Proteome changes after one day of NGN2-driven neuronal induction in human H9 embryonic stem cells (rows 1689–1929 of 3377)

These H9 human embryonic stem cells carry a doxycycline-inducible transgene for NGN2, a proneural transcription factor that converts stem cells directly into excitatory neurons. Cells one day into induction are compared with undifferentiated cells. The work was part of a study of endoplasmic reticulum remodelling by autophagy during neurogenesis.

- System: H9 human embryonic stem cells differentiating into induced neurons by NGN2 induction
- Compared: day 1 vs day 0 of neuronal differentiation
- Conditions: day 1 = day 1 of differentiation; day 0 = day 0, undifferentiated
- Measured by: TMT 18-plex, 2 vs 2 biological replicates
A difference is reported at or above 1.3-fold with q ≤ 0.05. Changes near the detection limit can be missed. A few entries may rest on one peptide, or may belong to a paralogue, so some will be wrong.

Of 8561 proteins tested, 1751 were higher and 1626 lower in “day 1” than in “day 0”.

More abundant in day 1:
- LCOR (Isoform of Q96JN0, Ligand-dependent corepressor) [A0A6Q8PGR8]: 1.6x, 2/2 agree, q=0.001
- SLFN5 (Schlafen family member 5) [Q08AF3]: 1.6x, 2/2 agree, q=0.0004
- MEF2A (Myocyte-specific enhancer factor 2A) [Q02078]: 1.6x, 2/2 agree, q=0.01
- TRIM68 (E3 ubiquitin-protein ligase TRIM68) [Q6AZZ1]: 1.6x, 2/2 agree, q=0.002
- GGACT (Gamma-glutamylaminecyclotransferase) [Q9BVM4]: 1.6x, 2/2 agree, q=0.002
- MICALL1 (MICAL-like protein 1) [Q8N3F8]: 1.6x, 2/2 agree, q=5e-05
- MECOM (Histone-lysine N-methyltransferase MECOM) [Q03112]: 1.6x, 2/2 agree, q=0.008
- SNX29 (Sorting nexin-29) [Q8TEQ0]: 1.6x, 2/2 agree, q=2e-05
- CDCA8 (Borealin) [Q53HL2]: 1.6x, 2/2 agree, q=0.01
- FKBP9 (Peptidyl-prolyl cis-trans isomerase FKBP9) [O95302]: 1.6x, 2/2 agree, q=5e-05
- ZNF280C (Zinc finger protein 280C) [Q8ND82]: 1.6x, 2/2 agree, q=0.0006
- SPTAN1 (Spectrin alpha chain, non-erythrocytic 1) [Q13813]: 1.6x, 2/2 agree, q=2e-05
- ELMO1 (Engulfment and cell motility protein 1) [Q92556]: 1.6x, 2/2 agree, q=2e-05
- KHNYN (Protein KHNYN) [O15037]: 1.6x, 2/2 agree, q=6e-05
- GPRIN3 (G protein-regulated inducer of neurite outgrowth 3) [Q6ZVF9]: 1.6x, 2/2 agree, q=0.008
- ATM (Serine-protein kinase ATM) [Q13315]: 1.6x, 2/2 agree, q=2e-05
- HPS1 (BLOC-3 complex member HPS1) [Q92902]: 1.6x, 2/2 agree, q=0.002
- MAPRE3 (Microtubule-associated protein RP/EB family member 3) [Q9UPY8]: 1.6x, 2/2 agree, q=4e-05
- CCDC97 (Coiled-coil domain-containing protein 97) [Q96F63]: 1.6x, 2/2 agree, q=0.005
- NSF (Vesicle-fusing ATPase) [P46459]: 1.6x, 2/2 agree, q=3e-05
- RAB29 (Ras-related protein Rab-7L1) [O14966]: 1.6x, 2/2 agree, q=0.0005
- UNC119B (Protein unc-119 homolog B) [A6NIH7]: 1.6x, 2/2 agree, q=0.0001
- SHANK3 (SH3 and multiple ankyrin repeat domains protein 3) [Q9BYB0]: 1.6x, 2/2 agree, q=0.001
- SLC16A3 (Monocarboxylate transporter 4) [O15427]: 1.6x, 2/2 agree, q=0.002
- SYK (Tyrosine-protein kinase SYK) [P43405]: 1.6x, 2/2 agree, q=0.0003
- NT5DC3 (5'-nucleotidase domain-containing protein 3) [Q86UY8]: 1.6x, 2/2 agree, q=4e-05
- TMEM104 (Transmembrane protein 104) [Q8NE00]: 1.6x, 2/2 agree, q=0.0004
- DCHS1 (Protocadherin-16) [Q96JQ0]: 1.6x, 2/2 agree, q=0.0001
- EPDR1 (Mammalian ependymin-related protein 1) [Q9UM22]: 1.6x, 2/2 agree, q=0.0009
- MOB1B (MOB kinase activator 1B) [Q7L9L4]: 1.6x, 2/2 agree, q=3e-05
- FBRS (Probable fibrosin-1) [Q9HAH7]: 1.6x, 2/2 agree, q=0.0007
- CES3 (Carboxylesterase 3) [Q6UWW8]: 1.6x, 2/2 agree, q=0.03
- SYNJ1 (Synaptojanin-1) [O43426]: 1.6x, 2/2 agree, q=5e-05
- BACH1 (Transcription regulator protein BACH1) [O14867]: 1.6x, 2/2 agree, q=5e-05
- MAOB (Amine oxidase [flavin-containing] B) [P27338]: 1.6x, 2/2 agree, q=0.0003
- BTG1 (Protein BTG1) [P62324]: 1.6x, 2/2 agree, q=0.0006
- DNAJC24 (DnaJ homolog subfamily C member 24) [Q6P3W2]: 1.6x, 2/2 agree, q=5e-05
- ZNF791 (Zinc finger protein 791) [Q3KP31]: 1.6x, 2/2 agree, q=0.002
- RWDD1 (RWD domain-containing protein 1) [Q9H446]: 1.6x, 2/2 agree, q=5e-05
- PPIC (Peptidyl-prolyl cis-trans isomerase C) [P45877]: 1.6x, 2/2 agree, q=6e-05
- SAMD8 (Sphingomyelin synthase-related protein 1) [Q96LT4]: 1.6x, 2/2 agree, q=0.006
- NECAB2 (N-terminal EF-hand calcium-binding protein 2) [Q7Z6G3]: 1.6x, 2/2 agree, q=0.002
- NCOA6 (Nuclear receptor coactivator 6) [Q14686]: 1.6x, 2/2 agree, q=8e-05
- IDS (Iduronate 2-sulfatase) [P22304]: 1.6x, 2/2 agree, q=0.006
- LATS1 (Serine/threonine-protein kinase LATS1) [O95835]: 1.6x, 2/2 agree, q=2e-05
- PKM (Pyruvate kinase PKM) [P14618]: 1.6x, 2/2 agree, q=0.0006
- C3 (Complement C3) [P01024]: 1.6x, 2/2 agree, q=0.02
- MYO1D (Unconventional myosin-Id) [O94832]: 1.6x, 2/2 agree, q=2e-05
- KBTBD7 (Kelch repeat and BTB domain-containing protein 7) [Q8WVZ9]: 1.6x, 2/2 agree, q=5e-05
- NOVA2 (RNA-binding protein Nova-2) [Q9UNW9]: 1.6x, 2/2 agree, q=0.0002
- GOLM2 (Protein GOLM2) [Q6P4E1]: 1.6x, 2/2 agree, q=7e-05
- RAB36 (Ras-related protein Rab-36) [O95755]: 1.6x, 2/2 agree, q=0.0005
- YIF1A (Protein YIF1A) [O95070]: 1.6x, 2/2 agree, q=5e-05
- WASF1 (Actin-binding protein WASF1) [Q92558]: 1.6x, 2/2 agree, q=0.0001
- IRAG1 (Inositol 1,4,5-triphosphate receptor associated 1) [Q9Y6F6]: 1.6x, 2/2 agree, q=0.003
- MIS12 (Protein MIS12 homolog) [Q9H081]: 1.6x, 2/2 agree, q=0.0002
- CEP76 (Centrosomal protein of 76 kDa) [Q8TAP6]: 1.6x, 2/2 agree, q=2e-05
- PCDHB16 (Protocadherin beta-16) [Q9NRJ7]: 1.6x, 2/2 agree, q=0.0003
- TMOD1 (Tropomodulin-1) [P28289]: 1.6x, 2/2 agree, q=0.0001
- LAMP1 (Lysosome-associated membrane glycoprotein 1) [P11279]: 1.6x, 2/2 agree, q=2e-05
- TSC22D2 (TSC22 domain family protein 2) [O75157]: 1.6x, 2/2 agree, q=0.004
- TBC1D2 (TBC1 domain family member 2A) [Q9BYX2]: 1.6x, 2/2 agree, q=0.0001
- SCML2 (Sex comb on midleg-like protein 2) [Q9UQR0]: 1.6x, 2/2 agree, q=3e-05
- PDE1A (Dual specificity calcium/calmodulin-dependent 3',5'-cyclic nucleotide phosphodiesterase 1A) [P54750]: 1.6x, 2/2 agree, q=0.0006
- NUTF2 (Nuclear transport factor 2) [P61970]: 1.6x, 2/2 agree, q=0.0002
- APLF (Aprataxin and PNK-like factor) [Q8IW19]: 1.6x, 2/2 agree, q=0.004
- MRFAP1 (MORF4 family-associated protein 1) [Q9Y605]: 1.6x, 2/2 agree, q=5e-05
- BICC1 (Protein bicaudal C homolog 1) [Q9H694]: 1.6x, 2/2 agree, q=0.007
- PPP1R1A (Protein phosphatase 1 regulatory subunit 1A) [Q13522]: 1.6x, 2/2 agree, q=0.007
- ORC3 (Origin recognition complex subunit 3) [Q9UBD5]: 1.6x, 2/2 agree, q=5e-05
- GPATCH11 (G patch domain-containing protein 11) [Q8N954]: 1.6x, 2/2 agree, q=0.0002
- PTPDC1 (Protein tyrosine phosphatase domain-containing protein 1) [A2A3K4]: 1.6x, 2/2 agree, q=0.0006
- CEBPG (CCAAT/enhancer-binding protein gamma) [P53567]: 1.6x, 2/2 agree, q=0.002
- BMP2K (BMP-2-inducible protein kinase) [Q9NSY1]: 1.6x, 2/2 agree, q=0.0001
- ZC3HAV1L (Zinc finger CCCH-type antiviral protein 1-like) [Q96H79]: 1.6x, 2/2 agree, q=0.002
- ENO2 (Gamma-enolase) [P09104]: 1.6x, 2/2 agree, q=0.0001
- UBR3 (E3 ubiquitin-protein ligase UBR3) [Q6ZT12]: 1.6x, 2/2 agree, q=0.0003
- MOSPD2 (Motile sperm domain-containing protein 2) [Q8NHP6]: 1.6x, 2/2 agree, q=0.0002
- ZNF407 (Zinc finger protein 407) [Q9C0G0]: 1.6x, 2/2 agree, q=0.0002
- STS (Steryl-sulfatase) [P08842]: 1.6x, 2/2 agree, q=0.001
- GSTM3 (Glutathione S-transferase Mu 3) [P21266]: 1.6x, 2/2 agree, q=0.0007
- CYRIA (CYFIP-related Rac1 interactor A) [Q9H0Q0]: 1.6x, 2/2 agree, q=7e-05
- RPLP2 (Large ribosomal subunit protein P2) [P05387]: 1.6x, 2/2 agree, q=0.0005
- NUDT19 (Acyl-coenzyme A diphosphatase NUDT19) [A8MXV4]: 1.6x, 2/2 agree, q=0.004
- FDX1 (Adrenodoxin, mitochondrial) [P10109]: 1.6x, 2/2 agree, q=4e-05
- MICU3 (Calcium uptake protein 3, mitochondrial) [Q86XE3]: 1.6x, 2/2 agree, q=0.002
- PFDN4 (Prefoldin subunit 4) [Q9NQP4]: 1.6x, 2/2 agree, q=0.006
- HIC2 (Hypermethylated in cancer 2 protein) [Q96JB3]: 1.6x, 2/2 agree, q=0.0002
- TMC7 (Transmembrane channel-like protein 7) [Q7Z402]: 1.6x, 2/2 agree, q=0.0002
- IFT80 (Intraflagellar transport protein 80 homolog) [Q9P2H3]: 1.6x, 2/2 agree, q=4e-05
- CYCS (Cytochrome c) [P99999]: 1.6x, 2/2 agree, q=6e-05
- ASNS (Asparagine synthetase [glutamine-hydrolyzing]) [P08243]: 1.6x, 2/2 agree, q=3e-05
- GXYLT2 (Glucoside xylosyltransferase 2) [A0PJZ3]: 1.6x, 2/2 agree, q=0.0003
- AGT (Angiotensinogen) [P01019]: 1.6x, 2/2 agree, q=0.0006
- CEP104 (Centrosomal protein of 104 kDa) [O60308]: 1.6x, 2/2 agree, q=0.0001
- CBX8 (Chromobox protein homolog 8) [Q9HC52]: 1.6x, 2/2 agree, q=0.0003
- GAA (Lysosomal alpha-glucosidase) [P10253]: 1.6x, 2/2 agree, q=0.0003
- CTSL (Procathepsin L) [P07711]: 1.6x, 2/2 agree, q=0.005
- DAP (Death-associated protein 1) [P51397]: 1.6x, 2/2 agree, q=0.0006
- HMGN5 (High mobility group nucleosome-binding domain-containing protein 5) [P82970]: 1.6x, 2/2 agree, q=3e-05
- SYT7 (Synaptotagmin-7) [O43581]: 1.6x, 2/2 agree, q=0.003
- ASRGL1 (Isoaspartyl peptidase/L-asparaginase) [Q7L266]: 1.6x, 2/2 agree, q=0.0001
- NHLRC2 (NHL repeat-containing protein 2) [Q8NBF2]: 1.6x, 2/2 agree, q=6e-05
- ZNF445 (Zinc finger protein 445) [P59923]: 1.6x, 2/2 agree, q=0.003
- SNRNP27 (U4/U6.U5 small nuclear ribonucleoprotein 27 kDa protein) [Q8WVK2]: 1.6x, 2/2 agree, q=0.004
- XRN1 (5'-3' exoribonuclease 1) [Q8IZH2]: 1.6x, 2/2 agree, q=3e-05
- SFT2D2 (Vesicle transport protein SFT2B) [O95562]: 1.6x, 2/2 agree, q=0.004
- MAP4K5 (Mitogen-activated protein kinase kinase kinase kinase 5) [Q9Y4K4]: 1.6x, 2/2 agree, q=0.0001
- ZFYVE27 (Protrudin) [Q5T4F4]: 1.6x, 2/2 agree, q=3e-05
- LMF2 (Lipase maturation factor 2) [Q9BU23]: 1.6x, 2/2 agree, q=0.0001
- ACBD7 (Acyl-CoA-binding domain-containing protein 7) [Q8N6N7]: 1.6x, 2/2 agree, q=0.0004
- MICALL2 (MICAL-like protein 2) [Q8IY33]: 1.6x, 2/2 agree, q=0.001
- TACC1 (Transforming acidic coiled-coil-containing protein 1) [O75410]: 1.6x, 2/2 agree, q=3e-05
- FBXL2 (F-box/LRR-repeat protein 2) [Q9UKC9]: 1.6x, 2/2 agree, q=0.02
- BCDIN3D (RNA 5'-monophosphate methyltransferase) [Q7Z5W3]: 1.6x, 2/2 agree, q=0.0006
- AADAT (Kynurenine/alpha-aminoadipate aminotransferase, mitochondrial) [Q8N5Z0]: 1.6x, 2/2 agree, q=0.0001
- CLEC16A (Protein CLEC16A) [Q2KHT3]: 1.6x, 2/2 agree, q=8e-05
- TMEM259 (Membralin) [Q4ZIN3]: 1.6x, 2/2 agree, q=0.001
- RETSAT (All-trans-retinol 13,14-reductase) [Q6NUM9]: 1.6x, 2/2 agree, q=6e-05
- UBE2Q2 (Ubiquitin-conjugating enzyme E2 Q2) [Q8WVN8]: 1.6x, 2/2 agree, q=8e-05

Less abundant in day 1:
- UCK2 (Uridine-cytidine kinase 2) [Q9BZX2]: 1.5x, 2/2 agree, q=0.0001
- CHD2 (Chromodomain-helicase-DNA-binding protein 2) [O14647]: 1.5x, 2/2 agree, q=0.004
- GTF2I (General transcription factor II-I) [P78347]: 1.5x, 2/2 agree, q=5e-05
- GDAP1 (Ganglioside-induced differentiation-associated protein 1) [Q8TB36]: 1.5x, 2/2 agree, q=0.0005
- MAML3 (Mastermind-like protein 3) [Q96JK9]: 1.5x, 2/2 agree, q=0.007
- ZBTB22 (Zinc finger and BTB domain-containing protein 22) [O15209]: 1.5x, 2/2 agree, q=0.01
- STON2 (Stonin-2) [Q8WXE9]: 1.5x, 2/2 agree, q=0.0002
- UNC5B (Netrin receptor UNC5B) [Q8IZJ1]: 1.5x, 2/2 agree, q=0.005
- SLC4A7 (Sodium bicarbonate cotransporter 3) [Q9Y6M7]: 1.5x, 2/2 agree, q=5e-05
- RIMS2 (Regulating synaptic membrane exocytosis protein 2) [Q9UQ26]: 1.5x, 2/2 agree, q=0.0007
- TSHZ3 (Teashirt homolog 3) [Q63HK5]: 1.5x, 2/2 agree, q=0.006
- DNAJA3 (DnaJ homolog subfamily A member 3, mitochondrial) [Q96EY1]: 1.5x, 2/2 agree, q=4e-05
- ATF7IP2 (Activating transcription factor 7-interacting protein 2) [Q5U623]: 1.5x, 2/2 agree, q=0.008
- SDHB (Succinate dehydrogenase [ubiquinone] iron-sulfur subunit, mitochondrial) [P21912]: 1.5x, 2/2 agree, q=4e-05
- LSM14B (Protein LSM14 homolog B) [Q9BX40]: 1.5x, 2/2 agree, q=4e-05
- PCBP3 (Poly(rC)-binding protein 3) [P57721]: 1.5x, 2/2 agree, q=4e-05
- SRP9 (Signal recognition particle 9 kDa protein) [P49458]: 1.5x, 2/2 agree, q=0.0005
- DLGAP1 (Disks large-associated protein 1) [O14490]: 1.5x, 2/2 agree, q=0.002
- NIFK (MKI67 FHA domain-interacting nucleolar phosphoprotein) [Q9BYG3]: 1.5x, 2/2 agree, q=4e-05
- DDX3X (ATP-dependent RNA helicase DDX3X) [O00571]: 1.5x, 2/2 agree, q=7e-05
- RBM33 (RNA-binding protein 33) [Q96EV2]: 1.5x, 2/2 agree, q=6e-05
- CCNL2 (Cyclin-L2) [Q96S94]: 1.5x, 2/2 agree, q=0.0001
- TNIK (TRAF2 and NCK-interacting protein kinase) [Q9UKE5]: 1.5x, 2/2 agree, q=7e-05
- DDX54 (ATP-dependent RNA helicase DDX54) [Q8TDD1]: 1.5x, 2/2 agree, q=0.0002
- FAU (Ubiquitin-like FUBI-ribosomal protein eS30 fusion protein) [P62861]: 1.5x, 2/2 agree, q=5e-05
- ULK4 (Serine/threonine-protein kinase ULK4) [Q96C45]: 1.5x, 2/2 agree, q=0.0004
- ESRRA (Steroid hormone receptor ERR1) [P11474]: 1.5x, 2/2 agree, q=0.0001
- DYNC2I1 (Cytoplasmic dynein 2 intermediate chain 1) [Q8WVS4]: 1.5x, 2/2 agree, q=0.002
- EPHA10 (Ephrin type-A receptor 10) [Q5JZY3]: 1.5x, 2/2 agree, q=0.002
- CCDC124 (Coiled-coil domain-containing protein 124) [Q96CT7]: 1.5x, 2/2 agree, q=6e-05
- MIS18A (Protein Mis18-alpha) [Q9NYP9]: 1.5x, 2/2 agree, q=0.0002
- SPA17 (Sperm surface protein Sp17) [Q15506]: 1.5x, 2/2 agree, q=0.002
- FAM193B (Protein FAM193B) [Q96PV7]: 1.5x, 2/2 agree, q=0.0002
- WWTR1 (WW domain-containing transcription regulator protein 1) [Q9GZV5]: 1.5x, 2/2 agree, q=8e-05
- PTBP1 (Polypyrimidine tract-binding protein 1) [P26599]: 1.5x, 2/2 agree, q=5e-05
- RFC1 (Replication factor C subunit 1) [P35251]: 1.5x, 2/2 agree, q=0.002
- ZMAT2 (Zinc finger matrin-type protein 2) [Q96NC0]: 1.5x, 2/2 agree, q=0.006
- TRIM71 (E3 ubiquitin-protein ligase TRIM71) [Q2Q1W2]: 1.5x, 2/2 agree, q=5e-05
- NVL (Nuclear valosin-containing protein-like) [O15381]: 1.5x, 2/2 agree, q=5e-05
- DLG5 (Disks large homolog 5) [Q8TDM6]: 1.5x, 2/2 agree, q=0.003
- NIBAN2 (Protein Niban 2) [Q96TA1]: 1.5x, 2/2 agree, q=5e-05
- FABP7 (Fatty acid-binding protein, brain) [O15540]: 1.5x, 2/2 agree, q=0.001
- MKI67 (Proliferation marker protein Ki-67) [P46013]: 1.5x, 2/2 agree, q=0.0002
- TPM1 (Tropomyosin alpha-1 chain) [P09493]: 1.5x, 2/2 agree, q=7e-05
- POP1 (Ribonucleases P/MRP protein subunit POP1) [Q99575]: 1.5x, 2/2 agree, q=5e-05
- CCNL1 (Cyclin-L1) [Q9UK58]: 1.5x, 2/2 agree, q=0.0004
- DR1 (Protein Dr1) [Q01658]: 1.5x, 2/2 agree, q=0.04
- LITAF (Lipopolysaccharide-induced tumor necrosis factor-alpha factor) [Q99732]: 1.5x, 2/2 agree, q=0.001
- TAOK3 (Serine/threonine-protein kinase TAO3) [Q9H2K8]: 1.5x, 2/2 agree, q=0.0005
- NELL2 (Protein kinase C-binding protein NELL2) [Q99435]: 1.5x, 2/2 agree, q=0.0004
- WWP2 (NEDD4-like E3 ubiquitin-protein ligase WWP2) [O00308]: 1.5x, 2/2 agree, q=7e-05
- CAMKV (CaM kinase-like vesicle-associated protein) [Q8NCB2]: 1.5x, 2/2 agree, q=0.0001
- TIMM29 (Mitochondrial import inner membrane translocase subunit Tim29) [Q9BSF4]: 1.5x, 2/2 agree, q=0.0002
- FREM2 (FRAS1-related extracellular matrix protein 2) [Q5SZK8]: 1.5x, 2/2 agree, q=0.0001
- EDIL3 (EGF-like repeat and discoidin I-like domain-containing protein 3) [O43854]: 1.5x, 2/2 agree, q=0.0002
- CASP8 (Caspase-8) [Q14790]: 1.5x, 2/2 agree, q=0.0007
- USP39 (Ubiquitin carboxyl-terminal hydrolase 39) [Q53GS9]: 1.5x, 2/2 agree, q=0.0005
- TPRG1L (Tumor protein p63-regulated gene 1-like protein) [Q5T0D9]: 1.5x, 2/2 agree, q=0.002
- TMA16 (Translation machinery-associated protein 16) [Q96EY4]: 1.5x, 2/2 agree, q=0.0004
- TAGLN2 (Transgelin-2) [P37802]: 1.5x, 2/2 agree, q=0.0005
- DAXX (Death domain-associated protein 6) [Q9UER7]: 1.5x, 2/2 agree, q=0.0003
- TUBD1 (Tubulin delta chain) [Q9UJT1]: 1.5x, 2/2 agree, q=0.0008
- PWWP2A (PWWP domain-containing protein 2A) [Q96N64]: 1.5x, 2/2 agree, q=0.0001
- DNTTIP1 (Deoxynucleotidyltransferase terminal-interacting protein 1) [Q9H147]: 1.5x, 2/2 agree, q=6e-05
- PUS1 (Pseudouridylate synthase 1 homolog) [Q9Y606]: 1.5x, 2/2 agree, q=0.0004
- RPL21 (Large ribosomal subunit protein eL21) [P46778]: 1.5x, 2/2 agree, q=5e-05
- SQSTM1 (Sequestosome-1) [Q13501]: 1.5x, 2/2 agree, q=0.0002
- ATAD3A (ATPase family AAA domain-containing protein 3A) [Q9NVI7]: 1.5x, 2/2 agree, q=8e-05
- CROCC (Rootletin) [Q5TZA2]: 1.5x, 2/2 agree, q=6e-05
- ARHGAP12 (Rho GTPase-activating protein 12) [Q8IWW6]: 1.5x, 2/2 agree, q=5e-05
- SNAPC1 (snRNA-activating protein complex subunit 1) [Q16533]: 1.5x, 2/2 agree, q=0.0003
- SMS (Spermine synthase) [P52788]: 1.5x, 2/2 agree, q=7e-05
- ZSWIM3 (Zinc finger SWIM domain-containing protein 3) [Q96MP5]: 1.5x, 2/2 agree, q=0.01
- LRRC20 (Leucine-rich repeat-containing protein 20) [Q8TCA0]: 1.5x, 2/2 agree, q=8e-05
- MFAP1 (Microfibrillar-associated protein 1) [P55081]: 1.5x, 2/2 agree, q=0.006
- SNAP25 (Synaptosomal-associated protein 25) [P60880]: 1.5x, 2/2 agree, q=0.003
- YTHDC1 (YTH domain-containing protein 1) [Q96MU7]: 1.5x, 2/2 agree, q=0.001
- SDF2L1 (Stromal cell-derived factor 2-like protein 1) [Q9HCN8]: 1.5x, 2/2 agree, q=0.0002
- CCNH (Cyclin-H) [P51946]: 1.5x, 2/2 agree, q=0.0001
- REEP2 (Receptor expression-enhancing protein 2) [Q9BRK0]: 1.5x, 2/2 agree, q=0.01
- PRMT3 (Protein arginine N-methyltransferase 3) [O60678]: 1.5x, 2/2 agree, q=0.0004
- PGRMC2 (Membrane-associated progesterone receptor component 2) [O15173]: 1.5x, 2/2 agree, q=0.0004
- DPCD (Protein DPCD) [Q9BVM2]: 1.5x, 2/2 agree, q=0.0003
- MED19 (Mediator of RNA polymerase II transcription subunit 19) [A0JLT2]: 1.5x, 2/2 agree, q=0.008
- QPCTL (Glutaminyl-peptide cyclotransferase-like protein) [Q9NXS2]: 1.5x, 2/2 agree, q=0.0005
- NUFIP1 (FMR1-interacting protein NUFIP1) [Q9UHK0]: 1.5x, 2/2 agree, q=0.0005
- DNAAF5 (Dynein axonemal assembly factor 5) [Q86Y56]: 1.5x, 2/2 agree, q=0.0007
- C8orf33 (UPF0488 protein C8orf33) [Q9H7E9]: 1.5x, 2/2 agree, q=0.0002
- ARHGEF39 (Rho guanine nucleotide exchange factor 39) [Q8N4T4]: 1.5x, 2/2 agree, q=0.008
- ADARB2 (Double-stranded RNA-specific editase B2) [Q9NS39]: 1.5x, 2/2 agree, q=0.006
- PAQR4 (Progestin and adipoQ receptor family member 4) [Q8N4S7]: 1.5x, 2/2 agree, q=0.0005
- BRD4 (Bromodomain-containing protein 4) [O60885]: 1.5x, 2/2 agree, q=0.005
- NDEL1 (Nuclear distribution protein nudE-like 1) [Q9GZM8]: 1.5x, 2/2 agree, q=0.001
- POLRMT (DNA-directed RNA polymerase, mitochondrial) [O00411]: 1.5x, 2/2 agree, q=0.0002
- SNW1 (SNW domain-containing protein 1) [Q13573]: 1.5x, 2/2 agree, q=0.0002
- LRSAM1 (E3 ubiquitin-protein ligase LRSAM1) [Q6UWE0]: 1.5x, 2/2 agree, q=5e-05
- NUMB (Protein numb homolog) [P49757]: 1.5x, 2/2 agree, q=0.003
- CYB5R2 (NADH-cytochrome b5 reductase 2) [Q6BCY4]: 1.5x, 2/2 agree, q=0.0004
- RBM42 (RNA-binding protein 42) [Q9BTD8]: 1.5x, 2/2 agree, q=0.003
- PBX3 (Pre-B-cell leukemia transcription factor 3) [P40426]: 1.5x, 2/2 agree, q=7e-05
- ERCC3 (General transcription and DNA repair factor IIH helicase/translocase subunit XPB) [P19447]: 1.5x, 2/2 agree, q=0.0007
- AFF4 (AF4/FMR2 family member 4) [Q9UHB7]: 1.5x, 2/2 agree, q=0.008
- ATP5MK (ATP synthase F(0) complex subunit k, mitochondrial) [Q96IX5]: 1.5x, 2/2 agree, q=0.004
- PDE3A (cGMP-inhibited 3',5'-cyclic phosphodiesterase 3A) [Q14432]: 1.5x, 2/2 agree, q=0.007
- LARGE1 (Xylosyl- and glucuronyltransferase LARGE1) [O95461]: 1.5x, 2/2 agree, q=0.0003
- NOP9 (Nucleolar protein 9) [Q86U38]: 1.5x, 2/2 agree, q=0.0001
- SLC25A3 (Solute carrier family 25 member 3) [Q00325]: 1.5x, 2/2 agree, q=8e-05
- CASP3 (Caspase-3) [P42574]: 1.5x, 2/2 agree, q=7e-05
- NOC3L (Nucleolar complex protein 3 homolog) [Q8WTT2]: 1.5x, 2/2 agree, q=0.003
- SYNGR1 (Synaptogyrin-1) [O43759]: 1.5x, 2/2 agree, q=6e-05
- UBXN11 (UBX domain-containing protein 11) [Q5T124]: 1.5x, 2/2 agree, q=0.004
- NDE1 (Nuclear distribution protein nudE homolog 1) [Q9NXR1]: 1.5x, 2/2 agree, q=0.0007
- EPHB6 (Ephrin type-B receptor 6) [O15197]: 1.5x, 2/2 agree, q=0.003
- RRBP1 (Ribosome-binding protein 1) [Q9P2E9]: 1.5x, 2/2 agree, q=0.01
- B4GAT1 (Beta-1,4-glucuronyltransferase 1) [O43505]: 1.5x, 2/2 agree, q=0.0002
- DZIP3 (E3 ubiquitin-protein ligase DZIP3) [Q86Y13]: 1.5x, 2/2 agree, q=0.001
- PASK (PAS domain-containing serine/threonine-protein kinase) [Q96RG2]: 1.5x, 2/2 agree, q=6e-05
- LIMK1 (LIM domain kinase 1) [P53667]: 1.5x, 2/2 agree, q=0.0003
- SLC2A1 (Solute carrier family 2, facilitated glucose transporter member 1) [P11166]: 1.5x, 2/2 agree, q=9e-05
- SYF2 (Pre-mRNA-splicing factor SYF2) [O95926]: 1.5x, 2/2 agree, q=0.0006
- MLLT10 (Protein AF-10) [P55197]: 1.5x, 2/2 agree, q=0.002